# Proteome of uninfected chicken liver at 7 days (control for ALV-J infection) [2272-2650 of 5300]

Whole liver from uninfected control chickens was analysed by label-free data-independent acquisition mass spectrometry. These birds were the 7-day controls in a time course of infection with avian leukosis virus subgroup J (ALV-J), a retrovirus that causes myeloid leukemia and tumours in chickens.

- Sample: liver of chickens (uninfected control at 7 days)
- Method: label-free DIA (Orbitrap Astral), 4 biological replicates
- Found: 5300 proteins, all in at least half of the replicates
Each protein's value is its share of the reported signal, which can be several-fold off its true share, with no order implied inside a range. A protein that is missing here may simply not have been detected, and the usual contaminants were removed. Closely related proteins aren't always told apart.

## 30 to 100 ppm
gene,accession,protein name
A0A8V0XW03,A0A8V0XW03,t-SNARE coiled-coil homology domain-containing protein
A0A8V1A3N8,A0A8V1A3N8,"PYM homolog 1, exon junction complex associated factor"
A0A8V1ACY5,A0A8V1ACY5,Sushi domain-containing protein
A0A8V1AEP2,A0A8V1AEP2,Myosin tail domain-containing protein
ABCB10,A0A8V0XY06,ATP binding cassette subfamily B member 10
ABI2,A0A8V0ZGD8,Abl interactor 2
ACOT11,A0A1D5PCD6,Acyl-CoA thioesterase 11
ACSF3,A0A8V0XWW9,Acyl-CoA synthetase family member 3
ADAM10,A0A8V1A2G9,Disintegrin and metalloproteinase domain-containing protein 10
ADPRS,Q5ZI51,ADP-ribosylhydrolase ARH3
ADSS1,A0A8V0Z059,Adenylosuccinate synthetase isozyme 1
ADSS2,Q5ZJL5,Adenylosuccinate synthetase isozyme 2
AFMID,A0A8V1AN76,Kynurenine formamidase
AHNAK2,A0A8V0ZIT5,Uncharacterized protein
AIP,Q7T048,AH receptor-interacting protein
AKAP6,A0A8V0XN62,A-kinase anchoring protein 6
APPL2,A0A8V0YBR8,"Adaptor protein, phosphotyrosine interacting with PH domain and leucine zipper 2"
ARFGAP2,A0A1D5PQF9,ADP-ribosylation factor GTPase-activating protein 2
ARFGAP3,A0A8V0YD99,ADP-ribosylation factor GTPase-activating protein 3
ARFGEF2,A0A8V0ZYW9,ADP ribosylation factor guanine nucleotide exchange factor 2
ARHGEF26,A0A8V0X5Q4,Rho guanine nucleotide exchange factor 26
ARMC1,Q5ZMQ0,Armadillo repeat-containing protein 1
ARVCF,A0A3Q2UCR2,Armadillo repeat deleted in velocardiofacial syndrome
ATG4B,Q6PZ02,Cysteine protease ATG4B
ATP6V1C1,A0A8V0Y6Z6,V-type proton ATPase subunit C
ATP6V1D,A0A8V0ZBC9,V-type proton ATPase subunit D
ATP6V1H,A0A8V0XJL5,V-type proton ATPase subunit H
AUP1,A0A8V0XN95,Lipid droplet-regulating VLDL assembly factor AUP1
BAIAP2L2,A0A8V0YBR9,BAR/IMD domain containing adaptor protein 2 like 2
BCAR3,A0A8V0ZPP3,"BCAR3 adaptor protein, NSP family member"
BCHE,A0A8V0X1T8,Carboxylic ester hydrolase
BCL2L13,A0A8V0YF91,BCL2 like 13
BG8,A0A8V0XHG6,MHC B-G antigen
BID,Q8JGM8,BH3-interacting domain death agonist
BIN1,F1NZ04,Bridging integrator 1
BLB2,A5HUL4,MHC class II beta chain 2
BOLA3,A0A3Q3A7C9,BolA-like protein 3
BRCC3,A0A8V0YYD0,BRCA1/BRCA2-containing complex subunit 3
BUD31,E1BV47,Protein BUD31 homolog
BZW2,Q5ZL42,eIF5-mimic protein 1
C16orf62,A0A8V0Z441,VPS35 endosomal protein-sorting factor-like
C1orf116,A0A8V1A2H0,Chromosome 1 open reading frame 116
C1R,A0A8V0ZNL2,complement subcomponent C1r
C5,A0A8V1AM71,Complement C5
CARS2,A0A8V0YHH3,cysteine--tRNA ligase
CASP9,A0A8V0ZGA5,Caspase 9
CBS,A0A8V0Y6C9,Cystathionine beta-synthase
CBX1,A0A8V0ZDA3,Chromobox 1
cC,Q90582,CCAAT/enhancer-binding protein
CCS,A0A8V0X815,Superoxide dismutase copper chaperone
CD2AP,A0A8V0XTU4,CD2 associated protein
CDC2L1,A0A8V0Z6A9,Cell division cycle 2-like 1 (PITSLRE proteins)
CDC5L,A0A8V0XY25,Cell division cycle 5 like
CDK9,Q5ZKN1,Cyclin-dependent kinase 9
CERS5,A0A8V0ZZ07,Ceramide synthase 5
CHCHD1,A0A8V0ZBB3,Coiled-coil-helix-coiled-coil-helix domain containing 1
CHMP3,A0A8V0YSD6,Charged multivesicular body protein 3
CHMP6,Q5ZL55,Charged multivesicular body protein 6
CISD2,A0A8V0YYM2,CDGSH iron-sulfur domain-containing protein 2
CLDN1,Q5ZMG2,Claudin
CLDN15,A0A8V0ZXA3,Claudin
CNN2,Q5ZKU6,Calponin
COA7,A0A1D5PGZ5,Cytochrome c oxidase assembly factor 7
COBL,A0A8V0X0Q1,Cordon-bleu WH2 repeat protein
COCH,O42163,Cochlin
COMMD1,A0A8V0YX63,COMM domain-containing protein 1
COMMD10,A0A1D5P9G5,COMM domain containing 10
COPG2,A0A8V0XLV1,Coatomer subunit gamma
CORO7,A0A8V0Z487,Coronin
COX17,A0A8V1A1N4,"COX17, cytochrome c oxidase copper chaperone"
CRK,Q04929,Adapter molecule crk
CSK,P41239,Tyrosine-protein kinase CSK
CTNNA2,P30997,Catenin alpha-2
CTTN,A0A8V1A211,Cortactin
CUTC,A0A8V0ZPN1,Copper homeostasis protein cutC homolog
CYFIP2,F1NE09,Cytoplasmic FMR1-interacting protein
CYP20A1,A0A8V0ZNJ0,Cytochrome P450 family 20 subfamily A member 1
CYP46A1,F1NEB6,Cytochrome P450 family 46 subfamily A member 1
DAP3,A0A8V1A8K8,Small ribosomal subunit protein mS29
DCPS,A0A8V0ZXK0,m7GpppX diphosphatase
DCTN3,A0A8V0Y2J9,Dynactin subunit 3
DCTN5,F1N8W9,Dynactin subunit 5
DCTN6,A0A8V0XRY9,Dynactin subunit 6
DDX46,E1BSC0,Pre-mRNA-processing ATP-dependent RNA helicase PRP5
DIS3,A0A8V0X405,"DIS3 homolog, exosome endoribonuclease and 3'-5' exoribonuclease"
DLG1,A0A8V0YTU2,Discs large MAGUK scaffold protein 1
DMD,P11533,Dystrophin
DNAJC13,A0A8V0Z1C6,DnaJ heat shock protein family (Hsp40) member C13
DNAJC2,F1P3V8,DnaJ homolog subfamily C member 2
DNM3,A0A8V0YFE6,dynamin GTPase
DOCK8,A0A8V0Y436,Dedicator of cytokinesis 8
DOHH,Q5ZIP3,Deoxyhypusine hydroxylase
DST,A0A8V0X5H4,Dystonin
DSTYK,Q6XUX0,Dual serine/threonine and tyrosine protein kinase
DTHD1,A0A8V0YR69,Death domain containing 1
ECPAS,A0A8V0XKW3,Ecm29 proteasome adaptor and scaffold
EDC4,A0A1D5P1Q3,Enhancer of mRNA-decapping protein 4
EDNRB2,A0A3Q2UCL4,Endothelin receptor B subtype 2
EEFSEC,A0A3Q3AKC4,"Eukaryotic elongation factor, selenocysteine-tRNA specific"
EFEMP1,A0A8V0Z8C5,EGF containing fibulin extracellular matrix protein 1
EGFR,A0A8V0XNF9,Receptor protein-tyrosine kinase
EIF2B3,A0A8V0ZZF7,Translation initiation factor eIF2B subunit gamma
EIF4EBP3,A0A8V0XYX9,Ankyrin repeat and KH domain containing 1
EIF5B,E1BVP1,Eukaryotic translation initiation factor 5B
ENOPH1,A0A8V0XML6,Enolase-phosphatase E1
ERGIC3,A0A8V0ZFW6,Endoplasmic reticulum-Golgi intermediate compartment protein
ERI3,A0A8V0ZYE6,ERI1 exoribonuclease family member 3
ERLEC1,A0A8V0YZ57,Endoplasmic reticulum lectin
ERO1B,A0A8V0Y124,Endoplasmic reticulum oxidoreductase 1 beta
ESYT1,A0A8V1A7T0,Extended synaptotagmin 1
ETFRF1,E1BTS3,Electron transfer flavoprotein regulatory factor 1
EXOC7,A0A1D5PP34,Exocyst complex component 7
EXOSC7,A0A8V0YW67,Ribosomal RNA-processing protein 42
EZR,A0A8V0XPN3,Ezrin
F10,P25155,Coagulation factor X
F12,A0A8V0YV77,HGF activator
F9,Q804X6,Coagulation factor IX
FADS1,A0A8V1A9X7,Cytochrome b5 heme-binding domain-containing protein
FAM185A,A0A8V0Y2G3,Family with sequence similarity 185 member A
FANCD2,A0A8V1A3Y9,Fanconi anemia complementation group D2
FBXO22,A0A8V0ZQU6,F-box protein 22
FBXO3,A0A8V1A2B5,F-box protein 3
FNTA,A0A8V0YNE3,Protein farnesyltransferase/geranylgeranyltransferase type-1 subunit alpha
FNTB,A0A1L1RSD4,Protein farnesyltransferase subunit beta
FXR1,A0A8V0YXD7,FMR1 autosomal homolog 1
GALNS,A0A1D5PM49,N-acetylgalactosamine-6-sulfatase
GAPVD1,A0A3Q2TVQ8,GTPase activating protein and VPS9 domains 1
GATB,A0A8V0XVC4,"Glutamyl-tRNA(Gln) amidotransferase subunit B, mitochondrial"
GBP1,A0A8V0YJ63,GB1/RHD3-type G domain-containing protein
GCC2,A0A8V0YYG0,GRIP and coiled-coil domain containing 2
GCOG8,A0A8V0XSI4,Conserved oligomeric Golgi complex subunit 8
GET4,Q5ZKG8,Golgi to ER traffic protein 4 homolog
GGA1,A0A8V0YPD5,"Golgi associated, gamma adaptin ear containing, ARF binding protein 1"
GLA,A0A8V0YMI5,Alpha-galactosidase
GOLGA4,A0A8V0Z3X1,Golgin A4
GPS1,A0A8V1AFR4,G protein pathway suppressor 1
GSDMA,A0A8V0ZTQ7,Gasdermin A
HECTD1,A0A8V0XV28,E3 ubiquitin-protein ligase
HECTD4,A0A8V0ZZS1,HECT domain E3 ubiquitin protein ligase 4
HGSNAT,A0A8V0Y1W9,Heparan-alpha-glucosaminide N-acetyltransferase
HLCS,A0A8V0YIG6,Holocarboxylase synthetase
HMOX2,A0A8V0YXK7,Heme oxygenase
HOGA1,A0A8V0ZFA8,"4-hydroxy-2-oxoglutarate aldolase, mitochondrial"
HS1BP3,E1BWB7,HCLS1 binding protein 3
HSPA13,A0A8V0XPG2,Heat shock protein family A (Hsp70) member 13
HTATSF1,F1P1G7,HIV-1 Tat specific factor 1
IGBP1,A0A8V0Z1T4,Immunoglobulin-binding protein 1
IGFBP7,A0A8V0XJQ3,Insulin like growth factor binding protein 7
IK,Q5ZHM2,IK cytokine
IL6ST,A0A8V0YBA0,Interleukin 6 signal transducer
ISCU,A0A8V0ZNV0,Iron-sulfur cluster assembly enzyme
ITPA,F1NLH9,Inosine triphosphate pyrophosphatase
JAGN1,A0A1D5P4Q8,Protein jagunal homolog 1
KDM6A,A0A8V0Y9C8,[histone H3]-trimethyl-L-lysine(27) demethylase
KDSR,A0A8V0YJG4,3-dehydrosphinganine reductase
KPNA3,A0A8V0XC29,Importin subunit alpha
KYAT1,A0A8V1AH66,Kynurenine aminotransferase 1
LAMTOR1,A0A8V0XD39,Ragulator complex protein LAMTOR1
LANCL2,A0A8V0XU90,LanC like 2
LBP,A0A8V0YR09,Bactericidal permeability-increasing protein
LDB3,A0A8V0Y9B2,LIM domain binding 3
LEMD2,A0A8V1A394,LEM domain nuclear envelope protein 2
LLGL2,A0A8V1AQD1,LLGL scribble cell polarity complex component 2
LOC107049543,A0A8V0ZEG5,Purine rich element binding protein B
LOC107050721,A0A8V0WZI7,Chromodomain helicase DNA binding protein 3
LOC107056801,A0A1L1RQD3,"Guanosine-3',5'-bis(diphosphate) 3'-pyrophosphohydrolase MESH1"
LOC121108097,A0A8V0ZPK0,RNA helicase
LOC121108229,A0A8V0YCT5,Malic enzyme
LOC121108714,A0A8V0WZH1,Gcp-like domain-containing protein
LOC121108905,A0A8V0X4I0,N-acetyltransferase domain-containing protein
LOC423693,A0A8V0ZTR5,RNA helicase
LOC424430,A0A8V0Y937,Enoyl reductase (ER) domain-containing protein
LOC776067,A0A8V0YKW9,RAN binding protein 2
LOXL4,A0A8V0ZDB8,Pyridine nucleotide-disulfide oxidoreductase domain-containing protein 2
LPGAT1,A0A1D5P9H8,Lysophosphatidylglycerol acyltransferase 1
LRRFIP2,A0A1D5P1C0,Leucine-rich repeat flightless-interacting protein 2
LSM1,A0A8V0YWM1,U6 snRNA-associated Sm-like protein LSm1
LUC7L2,A0A8V0Y8V2,"LUC7 like 2, pre-mRNA splicing factor"
LYN,A0A8V0XDS4,Tyrosine-protein kinase
MAP7D2,A0A8V0X794,MAP7 domain containing 2
MAPK14,A0A1D5PIQ5,mitogen-activated protein kinase
MARCKSL1,Q5ZKS0,MARCKS like 1
MARCO,A0A8V0Z966,Macrophage receptor with collagenous structure
MCCC2L,A0A8V1A0T7,methylcrotonoyl-CoA carboxylase
MCM5,Q5ZKL0,DNA replication licensing factor MCM5
MCTS1,Q5ZI42,Malignant T-cell-amplified sequence 1
MDN1,A0A8V0XG49,Midasin
MFN1,A0A8V0ZCG8,Mitofusin 1
MICAL1,A0A8V1A1H2,Molecule interacting with CasL protein 1
MINPP1,F1NPQ2,Multiple inositol polyphosphate phosphatase 1
MOB1A,A0A1D5P9D0,MOB kinase activator 1A
MPI,A0A1D5Q008,Mannose-6-phosphate isomerase
MPP1,Q5ZJ00,55 kDa erythrocyte membrane protein
MPP5,A0A8V0ZCB9,Protein PALS1
MRPL2,A0A8V0Z865,Large ribosomal subunit protein uL2
MRPL30,A0A8V0YTP4,Large ribosomal subunit protein uL30m
MRPL41,A0A3Q2UGE4,Mitochondrial ribosomal protein L41
MRPL48,A0A1D5PT30,Mitochondrial ribosomal protein L48
MRPL51,Q5ZKG1,Large ribosomal subunit protein mL51
MRPL53,A0A1D5PKK3,Large ribosomal subunit protein mL53
MRPL55,A0A8V1A5A9,"39S ribosomal protein L55, mitochondrial"
MRPS16,E1C907,Small ribosomal subunit protein bS16m
MRPS2,A0A8V1AF65,Mitochondrial ribosomal protein S2
MRPS24,A0A8V0X4H9,"28S ribosomal protein S24, mitochondrial"
MRPS33,R4GM73,Small ribosomal subunit protein mS33
MRPS5,A0A8V0YYB2,Small ribosomal subunit protein uS5m
MSTO1,A0A8V1ADR0,Protein misato homolog 1
MT-CO1,P18943,Cytochrome c oxidase subunit 1
MT-ND4,P18939,NADH-ubiquinone oxidoreductase chain 4
MTPAP,F1NBW0,Mitochondrial poly(A) polymerase
MYLKSML,A0A8V0ZWV6,Protein kinase domain-containing protein
MYO1F,A0A8V1A9E3,Myosin IF
MYO5A,Q02440,Unconventional myosin-Va
NAPG,E1BWS2,Gamma-soluble NSF attachment protein
NCBP1,Q5ZJZ6,Nuclear cap-binding protein subunit 1
NCSTN,A0A8V1A555,Nicastrin
NDUFAF1,E1BZH1,"Complex I intermediate-associated protein 30, mitochondrial"
NDUFAF4,E1C7K8,NADH dehydrogenase [ubiquinone] 1 alpha subcomplex assembly factor 4
NDUFAF5,A0A8V0Z4G2,"Arginine-hydroxylase NDUFAF5, mitochondrial"
NECAP1,A0A8V1A023,Adaptin ear-binding coat-associated protein 1
NEDD4,A0A8V0ZQA3,E3 ubiquitin-protein ligase
NKRF,A0A8V0YBI9,NFKB repressing factor
NOL6,A0A8V0Y255,Nucleolar protein 6
NPHP1,E1C5D4,Nephrocystin 1
NQO2,A0A8V0YD42,N-ribosyldihydronicotinamide:quinone reductase 2
NRP1,P79795,Neuropilin-1
NSUN2,Q5ZLV4,RNA cytosine-C(5)-methyltransferase NSUN2
NT5DC1,E1C3Z6,5'-nucleotidase domain containing 1
NUCKS1,A0A8V1A6V5,Nuclear casein kinase and cyclin dependent kinase substrate 1
NUDT15,A0A8V0XEZ2,Nudix hydrolase 15
NUFIP2,A0A8V1APT7,Nuclear FMR1 interacting protein 2
NUP160,A0A8V0ZYF5,Nucleoporin 160
NUP188,A0A8V1A9R3,Nucleoporin NUP188
NUP214,A0A8V1AFA3,Nucleoporin 214
NXF1,A0A8V0X1Y3,Nuclear RNA export factor 1
OGFOD1,F1NBM0,Prolyl 3-hydroxylase OGFOD1
OGT,A0A8V0YYY4,UDP-N-acetylglucosamine--peptide N-acetylglucosaminyltransferase 110 kDa subunit
OXA1L,A0A8V0XL15,Membrane insertase YidC/Oxa/ALB C-terminal domain-containing protein
OXR1,A0A8V0YKT3,Oxidation resistance protein 1
PAK2,E1BS97,non-specific serine/threonine protein kinase
PALLD,A0A8V0XT53,"Palladin, cytoskeletal associated protein"
PAM16,A0A8V0YYD2,Presequence translocase associated motor 16
PCBD2,Q9DG45,Pterin-4-alpha-carbinolamine dehydratase 2
PCMT1L,A0A1D5PIN1,Protein-L-isoaspartate O-methyltransferase
PDP2,F1NW03,Pyruvate dehyrogenase phosphatase catalytic subunit 2
PEX11A,A0A8V0ZAV3,Peroxisomal biogenesis factor 11 alpha
PFDN4,F1NP43,Prefoldin subunit 4
PFKP,A0A8V0XHN0,ATP-dependent 6-phosphofructokinase
PGM5,A0A8V0YJR4,Phosphoglucomutase 5
PHF5A,E1BV20,PHD finger protein 5A
PHKG1,A0A8V1AJR9,phosphorylase kinase
PHYH,A0A8V0XGW4,phytanoyl-CoA dioxygenase
PHYHD1,A0A8V1AEX5,Phytanoyl-CoA dioxygenase domain-containing protein 1
PLBD1,A0A8V0YCA8,Phospholipase B-like
PNN,A0A8V0XY59,Pinin
PNPO,A0A8V0ZXP1,pyridoxal 5'-phosphate synthase
POFUT1,Q8AWB4,GDP-fucose protein O-fucosyltransferase 1
PPP6R2,A0A8V0XQD0,Protein phosphatase 6 regulatory subunit 2
PRCP,A0A1D5PVG8,Prolylcarboxypeptidase
PREB,A0A8V0XWC7,Prolactin regulatory element binding
PRKAA1,Q2PUH1,Acetyl-CoA carboxylase kinase
PRPF4,A0A8V1AGK5,Pre-mRNA processing factor 4
PRPSAP1,A0A8V1AKA5,Phosphoribosyl pyrophosphate synthetase associated protein 1
PRUNE1,A0A8V1A9L3,Prune exopolyphosphatase 1
PSMD9,A0A8V1A2Q7,"Proteasome 26S subunit, non-ATPase 9"
PSME3,Q5F3J5,Proteasome activator complex subunit 3
PTP4A2,A0A1D5PVR6,Protein tyrosine phosphatase 4A2
PTPN6,A0A3Q2UCN1,Tyrosine-protein phosphatase non-receptor type
QKI,Q9YH18,KH domain-containing RNA-binding protein QKI
RAB8A,Q5F470,Ras-related protein Rab-8A
RAC2,A0A8V0YHK2,"Ras-related C3 botulinum toxin substrate 2 (rho family, small GTP binding protein Rac2)"
RBM12B,Q5ZHZ9,RNA binding motif protein 12B
RBM14,A0A8V0X366,RNA binding motif protein 14
RBM8A,A0A8V1ADP2,RNA binding motif protein 8A
RELA,P98152,Transcription factor p65
RHOG2,Q5ZMG8,RHOG family member 2
RNASET2,A0A8V0XT65,Ribonuclease T2
ROCK1,A0A8V0XIZ2,Rho-associated protein kinase
ROCK2,A0A8V0XB61,Rho-associated protein kinase 2
RP2,Q5ZHN4,Protein XRP2
RRP1B,A0A8V0YF84,Ribosomal RNA processing 1B
SARAF,A0A8V0XJT0,Store-operated calcium entry-associated regulatory factor
SCLY,A0A8V1A7S2,Selenocysteine lyase
SCRIB,A0A8V0XTE2,Scribble planar cell polarity protein
SCYL1,A0A8V0X7W2,N-terminal kinase-like protein
SDHAF4,A0A8V0X6E1,"Succinate dehydrogenase assembly factor 4, mitochondrial"
SDSL,A0A8V0X2Z5,L-serine ammonia-lyase
SEMA4G,A0A8V0ZDU4,Semaphorin 4G
SEPSECS,A0A8V0Y855,O-phosphoseryl-tRNA(Sec) selenium transferase
SEPTIN5,A0A8V0ZSS5,Septin
SEPTIN6,A0A1L1RNQ9,Septin
SERPINF2,A0A8V1AL22,Serpin family F member 2
SERPING1,A0A8V1A5Q4,Serpin family G member 1
SFXN4,A0A8V0X4R5,Sideroflexin 4
SFXN5,A0A8V0Z5Z0,Sideroflexin 5
SIGMAR1,Q5ZL84,Sigma non-opioid intracellular receptor 1
SIRT2,A0A8V0Y0V7,NAD-dependent protein deacetylase sirtuin-2
SIRT5,E1BRE2,"NAD-dependent protein deacylase sirtuin-5, mitochondrial"
SKIC8,Q5ZJH5,Superkiller complex protein 8
SLC16A2,A0A142EGP9,Monocarboxylate transporter 8
SLC22A1,A0A8V0XSD3,Solute carrier family 22 member 1
SLC25A29,A0A8V0YQJ0,Solute carrier family 25 member 29
SLC26A2,F1P0S1,Sulfate transporter
SLC2A13,A0A8V0XW81,Solute carrier family 2 member 13
SLC2A9,A0A8V0Y3Z6,Solute carrier family 2 member 9
SLC6A12,A0A8V0YVV7,Transporter
SMAP1,A0A8V0X320,Small ArfGAP 1
SMG6,A0A8V1ANL1,Pre-rRNA-processing protein TSR1 homolog
SMIM20,A0A8V0Y6S2,Small integral membrane protein 20
SNRPF,A0A1L1RSB5,Sm protein F
SNX9,A0A8V0XPM1,Sorting nexin
SORBS2,A0A3Q2UI94,Sorbin and SH3 domain containing 2
SPAG9,A0A8V1AGY3,Sperm associated antigen 9
SPARC,P36377,SPARC
SPATA20,A0A8V1AEA3,Spermatogenesis associated 20
SPIA1,A0A8V0Z1E6,Serpin family A member 1
SPTB,A0A8V0ZJ21,Spectrin beta chain
SRP14,Q5ZIE3,Signal recognition particle 14 kDa protein
SRXN1,A0A3Q2UDS8,sulfiredoxin
STAB1,A0A8V1A6Y6,Stabilin 1
STAT1,A0A8V0YP10,Signal transducer and activator of transcription
STAT6,A0A8V1A4W2,Signal transducer and activator of transcription
STIM1,A0A8V0XIH4,Stromal interaction molecule 1
STXBP1,Q6R748,Syntaxin-binding protein 1
SUPV3L1,Q5ZJT0,"ATP-dependent RNA helicase SUPV3L1, mitochondrial"
SURF1,Q800L1,Surfeit locus protein 1
SVIL,A0A8V0XIG3,Supervillin
SYNPO2,A0A8V0XM57,Synaptopodin 2
TACC3,A0A8V0YV59,Transforming acidic coiled-coil containing protein 3
TBCC,A0A8V0Z6M9,Tubulin folding cofactor C
TBCEL,E1C0G0,Leucine-rich repeat-containing protein 51
TBL3,A0A8V0Z7T5,Transducin beta like 3
TCIRG1,A0A8V1A005,V-type proton ATPase subunit a
TDO2,A0A8V0XRW0,"Tryptophan 2,3-dioxygenase"
TFCP2,Q7T2U9,Transcription factor CP2
TFRC,Q90997,Transferrin receptor protein 1
THG1L,A0A8V0YWL0,tRNA(His) guanylyltransferase
THOC2,A0A3S5ZP33,THO complex subunit 2
TJP2,A0A8V0YRS6,Tight junction protein 2
TM4SF4,E1C345,Transmembrane 4 L six family member 4
TMEM109,A0A8V0ZKV2,Transmembrane protein 109
TMLHE,Q5F4B3,"Trimethyllysine dioxygenase, mitochondrial"
TMX4,A0A8V0Z5Y9,Thioredoxin related transmembrane protein 4
TNPO1,A0A8V0Y879,Transportin 1
TOLLIP,Q5ZK05,Toll-interacting protein
TOM1L2,A0A3Q2TXR5,Target of myb1 like 2 membrane trafficking protein
TOP3B,A0A8V1A153,DNA topoisomerase
TOR1A,A0A8V1A8Z2,Torsin-1A
TPM4,A0A8V1AIH7,Tropomyosin 4
TPRKB,E1BXT5,TP53RK binding protein
TRAM,A0A8V0XEL7,Translocation associated membrane protein 1-like 1
TRAPPC4,F1NU38,Trafficking protein particle complex subunit 4
TRAPPC6A,E1C3X0,Trafficking protein particle complex 6A
TRIM25,A0A8V1AMT6,Tripartite motif containing 25
TRIP13,E1C6Q1,Pachytene checkpoint protein 2 homolog
TTC4,A0A8V0ZXU5,proline--tRNA ligase
TTPA,A0A8V0XF74,Alpha tocopherol transfer protein
TWF2,Q5ZM35,Twinfilin-2
TXLNG,F1NI14,Taxilin gamma
TXNRD3,A0A8V0ZNY0,thioredoxin-disulfide reductase
UBAP2L,H9L3J8,Ubiquitin associated protein 2 like
UBE3A,A0A1D5PTI9,Ubiquitin-protein ligase E3A
UBR4,A0A8V0Z7S9,Ubiquitin protein ligase E3 component n-recognin 4
UBR5,A0A8V0YDJ7,Ubiquitin protein ligase E3 component n-recognin 5
UCHL1,A0A8V0YUG5,Ubiquitin carboxyl-terminal hydrolase
USP15,A0A1D5P9H5,Ubiquitin carboxyl-terminal hydrolase
USP9Y,E1BWJ5,ubiquitinyl hydrolase 1
VASP,A0A8V0Y1D6,Vasodilator stimulated phosphoprotein
VAV2,A0A8V1AHX6,Vav guanine nucleotide exchange factor 2
VMA21,Q5ZLL0,Vacuolar ATPase assembly integral membrane protein VMA21
VMP1,A0A8V1AH58,Vacuole membrane protein 1
VPS45,A0A8V1AE56,Vacuolar protein sorting 45 homolog
WDFY1,F1NVZ1,WD repeat and FYVE domain containing 1
YIF1B,A0A8V0Y7E2,Protein YIF1
YTHDF3,Q5ZLM1,YTH domain-containing family protein
ZBTB8OS,A0A8V0Z3P6,Protein archease
ZC3H15,Q5H7N8,Zinc finger CCCH domain-containing protein 15
ZDHHC13,A0A8V0Z9T9,Palmitoyltransferase
ZNFX1,A0A8V0ZY65,Zinc finger NFX1-type containing 1